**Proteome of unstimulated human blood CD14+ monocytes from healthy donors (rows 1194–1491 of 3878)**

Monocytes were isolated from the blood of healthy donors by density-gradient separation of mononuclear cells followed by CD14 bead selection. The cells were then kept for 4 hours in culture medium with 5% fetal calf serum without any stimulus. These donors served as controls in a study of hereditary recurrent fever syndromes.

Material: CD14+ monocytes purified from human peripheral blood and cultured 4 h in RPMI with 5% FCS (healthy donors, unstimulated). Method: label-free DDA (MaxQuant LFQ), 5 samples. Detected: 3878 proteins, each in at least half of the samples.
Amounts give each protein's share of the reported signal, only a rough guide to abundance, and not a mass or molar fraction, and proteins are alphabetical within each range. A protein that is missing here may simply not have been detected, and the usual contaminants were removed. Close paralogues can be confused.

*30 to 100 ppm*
ABCF1; AGPS; AIMP2; ALDH1A1; ALOX5; AMPD2; AP2A1; ARF5; ARFGAP2; ARFGAP3; ARFIP1; ARHGAP9; ARHGEF18; ARL6IP5; ASAP1; ATG7; ATL3; ATP2A3; ATP2B4; ATP5F1C; ATP5F1E; ATP5ME; ATP5PB; CAD.
CAPRIN1; CARD9; CARS1; CASP3; CBFB; CBL; CBX5; CCDC124; CCDC47; CCDC93; CCS; CHERP; CHMP5; CHMP6; CHP1; CHTOP; CLEC12A; CLIP1; CLNS1A; CNBP; COPE; COPS3; COPS8; COPZ1.
CPNE1; CPT1A; CREB1; CRLF3; CSNK2B; CYBA; DAP; DCTPP1; DDI2; DDOST; DDX6; DIABLO; DNAJA2; DNAJB1; DNAJC13; DOK1; DR1; DUSP3; DUT; EIF2A; EIF3H; EIF3J; EIF3K; EIF3L.
EIF4E; EIF4G2; EIF5; EIF5B; ELOC; EPS15L1; ERO1A; ESYT2; DUF3456 domain-containing protein (F8W031); FAH; FAM98B; FARSA; FGR; FKBP4; FN1; GABARAP; GAPVD1; GARS1; GART; GAS7; GATAD2A; GBE1; GBP1; GCN1.
GIMAP7; GIT1; GLRX3; GMPS; GNAQ; GNG5; GPD2; GSDMD; GTF2F1; H2BC4; HINT2; HIP1; HMGN4; HOOK3; HSDL2; HYPK; IARS2; IFI35; IRF2BP2; IST1; JUNB; KCNAB2; KGD4; KPNA4.
KRAS; KYNU; LARS1; LETM1; LILRB3; LIMD2; LMAN1; LMAN2; LONP1; LSM5; LYPLA2; M6PR; MACF1; MAPRE2; MAT2A; MAT2B; MAVS; MCEMP1; MCRIP1; MFAP1; MIA3; MLEC; MTREX; MX1.
MYDGF; MYH14; MYO9B; NAIP; NAPG; NBEAL2; NDUFA10; NDUFA13; NDUFA4; NDUFA7; NDUFA9; NDUFB4; NDUFS2; NECAP2; NHP2; NHSL2; NMT1; NPLOC4; NUMB; NUP153; NUP214; NUP98; OCIAD1; OSBPL8.
PCYT1A; PDCD10; PDLIM5; PDLIM7; PDS5A; PDS5B; PEA15; PECAM1; PEPD; PFDN4; PFDN6; PIK3R1; PITPNA; PLPBP; PML; POLR2A; PPM1B; PPP1R2/PPP1R2B; PPP1R21; PPP3CA; PPP5C; PPT1; PRDX2; PRDX4.
PRP4K; PRPF31; PSIP1; PSMA4; PSMB2; PSMD12; PSMD6; PSME3; PTPN18; QARS1; RAB10; RAB21; RAB3GAP2; RAB8B; RAE1; RALB; RAP1A; RAP2B; RASAL3; RAVER1; RBM10; RBM12; RBM17; RBM4.
RDX; REEP5; RFLNB; RGS14; RGS19; RNASE2; RNASE3; RNASEH2A; RNF40; RPA1; RPL18A; RPL22; RPL30; RPL37A; RPS26/RPS26P11; RPS6KA1; RPS9; SAE1; SAFB2; SCAMP2; SCCPDH; SCFD1; SEC13; SERPINB9.
SF3B5; SFXN1; SGTA; SIGLEC9; SLK; SLTM; SMCHD1; SNAP29; Snrpb2; SNRPE; SNRPG/SNRPGP15; SNX12; SNX18; SRP72; SRPRA; SRRM1; SRSF11; STAT3; STRAP; STRN; STX12; SUPT16H; SUPT5H; SUPT6H.
SYNE3; SYTL2; TLR2; TMED10; TMED9; TMEM109; TNFAIP8L2; TNPO1; TOMM70; TRIR; TSN; UAP1L1; UBE2D3; UBE2M; UBE2V1; UBR4; UBTF; UBXN1; UBXN4; UPF1; UQCRFS1/UQCRFS1P1; UROD; USP10; USP15.
USP7; VBP1; VCAN; VDAC2; VPS13C; VSIR; VTA1; YLPM1; ZCCHC8; ZNF207.